# ACP5, Tartrate-resistant acid phosphatase type 5, Homo sapiens [P13686]

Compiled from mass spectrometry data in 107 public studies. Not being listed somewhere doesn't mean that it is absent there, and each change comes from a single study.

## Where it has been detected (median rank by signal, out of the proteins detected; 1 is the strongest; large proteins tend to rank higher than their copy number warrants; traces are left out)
- circulating osteoprogenitor cells  #290 of 2900 (1 study)
- microglia  #480 of 7200 (1 study)
- iPSC-derived macrophages  #580 of 3700 (3 studies, 92 to 2600)
- monocyte-derived macrophages  #670 of 3400 (9 studies, middle half 140 to 1100)
- blood serum  #490 of 1300 (1 study)
- retinal pigment epithelium  #1100 of 7100 (1 study)
- seminal plasma  #400 of 780 (1 study)
- semen  #620 of 1800 (1 study)
- sonicate fluid  #800 of 2700 (1 study)
- liver sinusoidal endothelial cells  #1300 of 6800 (1 study)
- bronchoalveolar lavage fluid  #760 of 2000 (3 studies, 320 to 770)
- stratum corneum  #1100 of 3500 (1 study)
- melanoma tumor  #1000 of 2700 (1 study)
- WM239A cells  #1800 of 7200 (1 study)
- monocyte-derived dendritic cells  #970 of 2100 (1 study)
- melanoma  #1800 of 7300 (3 studies, 1600 to 4400)
- monocytes  #1200 of 2800 (1 study)
- lung  #1900 of 5800 (5 studies, 1100 to 3300)
- monocytes (Homo sapiens with Zika virus)  #1400 of 2800 (1 study)
- SK-MEL-28 cells  #2200 of 7000 (2 studies, 1900 to 2500)
- intestine  #1400 of 2600 (1 study)
- iPSC-derived microglia  #1700 of 3100 (3 studies, 140 to 4100)
- macrophages  #1900 of 3600 (2 studies, 1600 to 2200)
- skin  #1700 of 2800 (2 studies, 630 to 2700)
- 451Lu cells  #2000 of 4000 (1 study)
- carotid atherosclerotic plaque  #2100 of 4400 (1 study)
- epithelium overlying fibroblastic foci  #1600 of 2500 (1 study)
- liver metastasis  #2700 of 7000 (1 study)
- organotypic epidermis  #2700 of 6700 (1 study)
- rectal cancer  #2100 of 4000 (1 study)
- kidney  #2200 of 3900 (3 studies, 1500 to 2400)
- germinal vesicle oocytes  #2700 of 6000 (1 study)
- tumor-associated macrophages  #2400 of 4700 (2 studies, 1200 to 3600)
- oral squamous cell carcinoma  #2400 of 4600 (1 study)
- iPSC-derived retinal pigment epithelium  #3100 of 7600 (1 study)
- ECRF24 cells  #2100 of 3300 (1 study)
- skin organoid epidermis  #3200 of 7100 (1 study)
- UPMD2 cells  #2200 of 3200 (1 study)
- lung tumor  #2900 of 5300 (2 studies, 2300 to 3600)
- head and neck squamous cell carcinoma tumor  #4000 of 9200 (1 study)
- SK-MEL-2 cells  #3500 of 6600 (1 study)
- U-87 MG cells  #3800 of 7900 (2 studies, 2900 to 4800)
- CD4+ CAR-T cells  #3100 of 5100 (1 study)
- liver  #3600 of 6300 (2 studies, 3200 to 3900)
- colon organoids  #3900 of 7500 (1 study)
- sperm  #3300 of 5300 (2 studies, 1300 to 5400)
- metastatic pancreatic ductal adenocarcinoma tumor  #4000 of 7000 (1 study)
- colorectal tumor  #4800 of 10000 (1 study)
- HT-1080 cells  #3500 of 5000 (1 study)
- 2-cell embryo  #4000 of 6100 (1 study)
- CD8+ CAR-T cells  #4100 of 6400 (1 study)
- trophectoderm-like cells  #4800 of 8600 (1 study)
- CD4+ T cells  #4500 of 7700 (1 study)
- transplanted colon organoids  #4300 of 6700 (1 study)
- kidney endothelial cells  #4800 of 8500 (1 study)
- kidney tubulointerstitium  #4500 of 6800 (1 study)
- colon goblet cells  #4600 of 6800 (1 study)
- ovarian tumor  #5800 of 8900 (1 study)
- liver endothelial cells  #5800 of 8400 (1 study)

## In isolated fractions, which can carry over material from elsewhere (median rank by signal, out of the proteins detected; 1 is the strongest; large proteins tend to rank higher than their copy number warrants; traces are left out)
- THP-1 macrophages, culture medium  #200 of 1200 (1 study)
- OMM2.5 cells, extracellular vesicles  #400 of 1600 (1 study)
- blood plasma, depleted of abundant proteins  #650 of 2200 (1 study)
- metastatic melanoma tissue, extracellular vesicles  #1500 of 6000 (1 study)

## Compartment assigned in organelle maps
- nucleosol (UniProt gives lysosome)  HCC827 cells

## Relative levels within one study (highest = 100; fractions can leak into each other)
- skin cancer cell lines 100, upper aerodigestive tract cancer cell lines 15, esophagus cancer cell lines 15, soft tissue cancer cell lines 15, down to thyroid cancer cells 4
- liver sinusoidal endothelial cells 100, Kupffer cells 5
- SK-MEL-3 cells 100, SH-4 cells 54, SK-MEL-1 cells 51, G-361 cells 28, down to A375 cells 4
- COG-LL-356h cells 100, CCRF-SB cells 64, PEER cells 35, BE-13 cells 34, down to 697 cells 7
- SK-MEL-2 cells 100
- NCI-H1975 cells culture medium 100, NCI-H1437 cells culture medium 11

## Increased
- 6 Gy irradiation (48 h) vs untreated, in PBRM1 knockout cells [human 1BR3-hTERT immortalized fibroblasts]: 4.9x (n=2)
- A922500 (DGAT1 inhibitor, 72 h) vs untreated [human A375 melanoma cells]: 1.6x (n=3)
- gemcitabine (20 nM, 24 h) vs untreated [human A375 melanoma cells]: 1.8x (n=3)
- gefitinib (48 h) vs untreated, both with control siRNA [human A431 epidermoid carcinoma cells]: 1.6x (n=3)
- triple-negative breast tumor vs matched adjacent non-tumor tissue [surgically resected breast tissue from patients with triple-negative breast cancer]: 1.8x (n=9)
- hESC-macrophage engraftment vs no macrophages, day 3 [engineered cardiac microtissues from human embryonic stem cell-derived cardiomyocytes and fibroblasts]: 2.1x (n=7)
- STM METTL3 inhibitor vs DMSO [secreted proteins in conditioned medium of cultured human cells]: 2.2x (n=4)
- STM METTL3 inhibitor vs DMSO [cultured human cells]: 2.2x (n=4)
- conversion into adipocyte-like cells vs non-converted fibroblasts [normal human dermal fibroblasts cultured in vitro]: quantified only in Adipocyte-like (n=6)
- 10 mM FAC vs untreated [human Huh7 hepatoma cells]: 2.9x (n=4)
- 10 mM FAC with copper vs untreated [human Huh7 hepatoma cells]: 2.8x (n=4)
- MYLIP knockdown vs non-targeting control [lysosomes isolated by Lyso-IP from human K562 CRISPRi cells (total lysosomal extract)]: 3.3x (n=3)
- M2a vs M1 polarization, both in 2D culture [human macrophages cultured on type I collagen]: 9.9x (n=2)
- M2a vs M1 polarization, both in 3D collagen gel [human macrophages cultured on type I collagen]: 13x (n=2)
- extracellular ORF8 (48 h) vs mock [human monocyte-derived M1 macrophages (M-CSF differentiated, then LPS and IFN-γ for 2 days)]: 1.8x (n=3)

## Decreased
- colorectal cancer tumor vs adjacent normal tissue [colon tissue from colorectal cancer patients]: 1.6x (n=45)
- follistatin vs untreated [human embryonic stem cell-derived skeletal muscle myotubes (GENEA016 line) differentiated in culture]: 1.9x (n=3)
- day 17 of differentiation vs day 0 [human induced pluripotent stem cells differentiated into keratinocytes in culture]: 2.9x (n=5)
- IFNγ plus LPS (48 h) vs untreated [macrophages differentiated from human induced pluripotent stem cells]: 8.7x (n=3)
- IFNγ plus LPS vs IL-4 (48 h) [macrophages differentiated from human induced pluripotent stem cells]: 16x (n=3)
- LPS (100 ng/ml, 24 h) vs untreated [human iPSC-derived microglia from healthy control lines]: 3.4x (n=2, technical repeats)
- ATP6V1E1 knockdown vs non-targeting control [lysosomes isolated by Lyso-IP from human K562 CRISPRi cells (total lysosomal extract)]: 2.9x (n=3)
- lung tumor vs normal tumor-adjacent tissue [lung tissue of non-small cell lung cancer patients]: 3x (n=25)
- stimulation (anti-CD3/CD28, IL-12, IL-18, 18 h) vs IL-2 only [IL-2 expanded human MAIT cells isolated from blood and cultured]: 1.8x (n=4)
- M1 polarization (LPS + IFN-gamma) vs M2 polarization (IL-4 + IL-13) [in vitro polarized macrophages derived from blood monocytes of healthy donors]: 5.7x (n=3)
- CAF-induced MDSC vs immature dendritic cells [monocyte-derived myeloid cells from healthy human blood donors]: 2.5x (n=3)
- 12 h after enzymatic dissociation vs undissociated monolayer [human induced pluripotent stem cell-derived retinal pigment epithelium monolayers]: 1.7x (n=3)
- 48 h after enzymatic dissociation vs undissociated monolayer [human induced pluripotent stem cell-derived retinal pigment epithelium monolayers]: 2.4x (n=3)
- periprosthetic joint infection vs non-infectious arthroplasty failure [sonicate fluid from arthroplasty components removed at revision surgery from people]: 2x (n=24)

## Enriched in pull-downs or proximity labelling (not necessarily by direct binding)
- nanoparticle set A enrichment vs no nanoparticles [human cerebrospinal fluid peptides in the flow-through of mixed-mode anion exchange glycopeptide enrichment]: quantified only in Nanoparticle A (n=2)

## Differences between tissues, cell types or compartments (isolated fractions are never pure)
- cultured fibroblasts vs cultured keratinocytes [Homo sapiens]: quantified only in fibroblasts (n=5)